**5'-3' exonuclease PLD3 (Pld3), Rattus norvegicus [Q5FVH2]**

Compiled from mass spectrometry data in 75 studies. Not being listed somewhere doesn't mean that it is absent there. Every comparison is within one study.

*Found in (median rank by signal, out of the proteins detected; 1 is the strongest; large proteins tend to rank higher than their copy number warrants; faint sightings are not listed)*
  NR8383 macrophages — no. 130 of 1300 (1 study)
  NR8383 cells — no. 280 of 3700 (2 studies, 250 to 300)
  PC12 cells — no. 580 of 3700 (2 studies, 430 to 740)
  cerebrospinal fluid — no. 380 of 990 (1 study)
  INS-1E cells — no. 980 of 6300 (2 studies, 570 to 1400)
  oligodendrocyte precursor cells — no. 770 of 3400 (1 study)
  cortical neurons — no. 820 of 3300 (2 studies, 540 to 1100)
  cardiac fibroblasts — no. 840 of 2800 (1 study)
  C6 cells — no. 600 of 1300 (1 study)
  atrial cardiomyocytes — no. 1100 of 4400 (1 study)
  urine — no. 720 of 1900 (1 study)
  astrocytes — no. 1100 of 3700 (1 study)
  spleen — no. 940 of 2600 (1 study)
  biotube graft — no. 730 of 1600 (1 study)
  bone marrow mesenchymal stromal cells — no. 1600 of 7300 (1 study)
  INS-1 832/13 cells — no. 1100 of 3200 (1 study)
  hippocampus — no. 1400 of 4600 (8 studies, middle half 1200 to 1800)
  medial amygdala — no. 1400 of 4500 (1 study)
  brain — no. 1200 of 3300 (8 studies, middle half 1000 to 1500)
  cultured neuronal cells — no. 1700 of 6300 (1 study)
  spinal cord — no. 1700 of 5500 (4 studies, 970 to 4600)
  INS-1 cells — no. 1700 of 5000 (1 study)
  nucleus accumbens — no. 1800 of 5900 (2 studies, 1800 to 1900)
  submandibular gland — no. 1700 of 4700 (1 study)
  liver — no. 1500 of 3500 (5 studies, 1100 to 2300)
  R28 cells — no. 1700 of 4200 (1 study)
  visual cortex — no. 1200 of 1900 (1 study)
  neocortex — no. 1600 of 3300 (1 study)
  medial prefrontal cortex — no. 1900 of 4500 (1 study)
  cardiomyocyte-neuron co-culture — no. 1500 of 2500 (1 study)
  prostate — no. 1900 of 3900 (1 study)
  frontal cortex — no. 2400 of 5800 (2 studies, 1300 to 3500)
  cerebellar white matter — no. 2200 of 4900 (1 study)
  Sertoli cells — no. 2100 of 4400 (1 study)
  cardiomyocytes — no. 2000 of 4000 (3 studies, 1200 to 3100)
  cerebral cortex — no. 2000 of 3900 (1 study)
  kidney — no. 3100 of 7300 (3 studies, 2100 to 3600)
  neurointermediate lobe of pituitary — no. 3100 of 7400 (2 studies)
  heart primordium — no. 3100 of 7200 (1 study)
  lung — no. 2600 of 5100 (3 studies, 1800 to 3100)
  cerebellum molecular layer — no. 2700 of 5100 (1 study)
  thymus — no. 2400 of 3800 (1 study)
  trigeminal ganglion — no. 2700 of 4800 (1 study)
  kidney tubules — no. 3100 of 5900 (1 study)
  primitive heart tube — no. 3600 of 7100 (1 study)
  glomerulus — no. 3600 of 6200 (1 study)

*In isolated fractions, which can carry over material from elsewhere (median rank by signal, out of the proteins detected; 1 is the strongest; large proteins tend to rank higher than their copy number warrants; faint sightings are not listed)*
  INS-1E cells, membranes — no. 390 of 9300 (1 study)
  brain, synaptic vesicles — no. 290 of 2300 (2 studies, 220 to 370)
  hippocampus, synaptosomes — no. 480 of 2100 (1 study)
  cultured neurons, membranes — no. 510 of 2300 (1 study)
  INS-1E cells, nucleus — no. 1200 of 9300 (1 study)

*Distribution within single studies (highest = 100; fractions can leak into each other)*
  brain 100, spleen 49, lung 13, liver 9, down to testis 6
  microvascular fragment spheroids 100, tumor cell spheroids 47, angiotumoroids 37
  fractions of INS-1E cells: membranes 100, whole 65, nucleus 41, cytoplasm 7

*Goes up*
  1 day of differentiation vs undifferentiated myoblasts — membrane-enriched fraction of rat L6 myoblast cell line differentiated into myotubes — 1.4-fold (n=3)
  Tbx18 transduction vs GFP transduction — neonatal rat ventricular myocytes in culture — 1.5-fold (n=5)
  ATG5 knockout vs wild type — rat PC12 cells (total cell lysate) — quantified only in ATG5 KO (n=3)

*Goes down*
  angiotumoroid (tumor cells plus microvascular fragments) vs microvascular fragment spheroid — angiotumoroids of primary rat breast tumor cells co-cultured with adipose-derived microvascular fragments in low-attachment culture vs spheroids of rat adipose-derived microvascular fragments grown in low-attachment culture — 2.6-fold (n=4)

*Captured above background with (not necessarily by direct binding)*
  UV crosslinking vs no UV, after pacSph labelling — streptavidin pull-downs of pacSph-labelled sphingolipid-protein complexes from Sgpl1-knockout rat Ins1E cells — 9.4-fold (n=4, technical repeats)

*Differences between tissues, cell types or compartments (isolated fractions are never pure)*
  synaptic vesicle fraction vs synaptosome fraction — Rattus norvegicus brain — 7.7-fold higher (n=3)
  cardiac fibroblasts vs cardiomyocytes — Rattus norvegicus — 1.6-fold higher (n=3)
  cytoplasm vs total lysate — Rattus norvegicus INS-1E cells — 11-fold lower (n=3)
  nucleus vs total lysate — Rattus norvegicus INS-1E cells — 1.6-fold lower (n=3)
  liver vs brain — Rattus norvegicus — 12-fold lower (n=8, technical repeats)